NOT1 (Transcription regulator) in Arabidopsis thaliana

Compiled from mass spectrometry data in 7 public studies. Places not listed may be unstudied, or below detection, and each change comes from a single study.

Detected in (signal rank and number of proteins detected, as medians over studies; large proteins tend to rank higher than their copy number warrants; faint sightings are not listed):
* mature pollen; no. 1300 of 3700 (1 study)
* seed; no. 2300 of 7800 (1 study)
* whole plant; no. 3600 of 10000 (1 study)
* seedling; no. 2500 of 4900 (2 studies, 1300 to 3800)

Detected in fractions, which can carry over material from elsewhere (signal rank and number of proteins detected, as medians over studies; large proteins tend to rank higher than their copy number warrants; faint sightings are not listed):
* inflorescence, nuclei-enriched extract; no. 480 of 3200 (1 study)
* seed, polysomes; no. 1100 of 6400 (1 study)
* seed, monosomes; no. 1800 of 6300 (1 study)

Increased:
* seeds of Arabidopsis thaliana accession Col-0; imbibed (48 h) vs freshly harvested seeds, polysomal fraction: 4.8x (n=3)
* seeds of Arabidopsis thaliana accession Cvi-0; imbibed (48 h) vs after-ripened seeds, monosomal fraction: 1.8x (n=3)

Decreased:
* seeds of Arabidopsis thaliana accession Cvi-0 vs seeds of Arabidopsis thaliana accession Col-0; Cvi-0 vs Col-0, imbibed seeds, monosomal fraction: 2.7x (n=3)
* seeds of Arabidopsis thaliana accession Cvi-0 vs seeds of Arabidopsis thaliana accession Col-0; Cvi-0 vs Col-0, imbibed seeds, polysomal fraction: 2.6x (n=3)